Methylsuccinic acid

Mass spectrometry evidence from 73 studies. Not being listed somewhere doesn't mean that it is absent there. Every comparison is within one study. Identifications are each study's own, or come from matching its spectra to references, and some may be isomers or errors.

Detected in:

- blood plasma (Homo sapiens)  13 studies
- blood serum (Mus musculus)  6 studies
- blood serum (Homo sapiens)  5 studies
- feces (Homo sapiens)  5 studies
- blood plasma (Mus musculus)  5 studies
- urine (Homo sapiens)  3 studies
- liver (Mus musculus)  3 studies
- skeletal muscle (Bos taurus)  2 studies
- feces (Mus musculus)  2 studies
- blood plasma (Rattus norvegicus)  2 studies
- right ventricle (Rattus norvegicus)  2 studies
- edible part (Allium cepa)  1 study
- edible part (Allium sativum)  1 study
- edible part (Beta vulgaris)  1 study
- cultured cells (Breviolum minutum)  1 study
- MDCK cells (Canis lupus familiaris)  1 study
- edible part (Capsicum annuum)  1 study
- edible part (Cicer arietinum)  1 study
- edible part (Daucus carota)  1 study
- cultured cells (Escherichia coli)  1 study
- edible part (Fragaria x ananassa)  1 study
- edible part (Glycine max)  1 study
- blood serum (Homo sapiens with Plasmodium falciparum)  1 study
- liver (Homo sapiens)  1 study
- jejunum lumen (Homo sapiens)  1 study
- intestinal lumen (Homo sapiens)  1 study
- stool (Homo sapiens)  1 study
- fallopian tube epithelial cells (Homo sapiens)  1 study
- ovarian cancer cells (Homo sapiens)  1 study
- A549 cells (Homo sapiens)  1 study
- HEK293T cells (Homo sapiens)  1 study
- IMR-90 cells (Homo sapiens)  1 study
- edible part (Lactuca sativa)  1 study
- edible part (Malus domestica)  1 study
- lung (Mus musculus)  1 study
- urine (Mus musculus with Anaerostipes sp.)  1 study
- urine (Mus musculus with Citrobacter portucalensis)  1 study
- blood plasma (Mus musculus with Plasmodium chabaudi)  1 study
- cecum (Mus musculus with Escherichia coli)  1 study
- cecum (Mus musculus)  1 study
- heart ventricle (Mus musculus)  1 study
- skeletal muscle (Mus musculus)  1 study
- subcutaneous adipose tissue (Mus musculus)  1 study
- cultured kidney cells (Mus musculus)  1 study
- heart (Mus musculus)  1 study
- colon contents (Mus musculus)  1 study
- cecal contents (Mus musculus)  1 study
- colon mucosa (Mus musculus)  1 study
- feces (Mus musculus with Limosilactobacillus reuteri)  1 study
- gastrocnemius muscle (Mus musculus)  1 study
- CD8+ T cells (Mus musculus)  1 study
- edible part (Musa acuminata)  1 study
- edible part (Ocimum basilicum)  1 study
- edible part (Olea europaea)  1 study
- rumen fluid (Ovis aries)  1 study
- edible part (Phaseolus vulgaris)  1 study
- edible part (Prunus persica)  1 study
- edible part (Pyrus communis)  1 study
- hippocampus (Rattus norvegicus)  1 study
- urine (Rattus norvegicus)  1 study
- edible part (Solanum lycopersicum)  1 study
- edible part (Solanum tuberosum)  1 study
- edible part (Spinacia oleracea)  1 study
- cultured cells (Symbiodinium microadriaticum)  1 study
- tadpole (Xenopus tropicalis)  1 study
- whole tadpole (Xenopus tropicalis)  1 study
- edible part (Zea mays)  1 study
- feces (microbial community with Homo sapiens)  1 study

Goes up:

- plasma of female NZO/HILtJ mice | Plasmodium chabaudi infection vs uninfected | 3.1x (n=10)
- cecal content of cefoperazone-treated adult C57BL/6 mice | 30 h after C. difficile challenge vs before challenge | 2.8x (n=7)
- feces of female C57BL/6J mice bearing subcutaneous tumors | high-cellulose purified diet with 8% inulin vs low-fiber purified diet, both with anti-PD-1 | 4.2x (n=6)
- kidney cortex of male Sprague Dawley rats | moderate hyperglycemia (intensive insulin) vs severe hyperglycemia (standard insulin) in streptozotocin diabetes | 1.8x (n=12)
- right ventricular free wall of adult male rats | SC144 vs vehicle, both in monocrotaline rats | 2.7x (n=10)

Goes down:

- serum of adult male mice | 24 h fasted vs fed, both saline-treated | 4.7x (n=4)
- luminal contents of the cecum of C57BL/6 mice | amoxicillin vs vehicle | 5.7x (n=6)
- luminal contents of the colon of C57BL/6 mice | amoxicillin vs vehicle | 5.5x (n=5)
- kidney cortex of male Sprague Dawley rats | severe hyperglycemia (streptozotocin diabetes, standard insulin) vs non-diabetic control | 2.5x (n=12)
- right ventricular free wall of adult male rats | monocrotaline with vehicle vs control | 2.2x (n=10)
- overnight urine of adult Sprague-Dawley rats | high-salt diet (4.0% NaCl) for 14 days vs low-salt diet (0.4% NaCl) | 6.4x (n=5)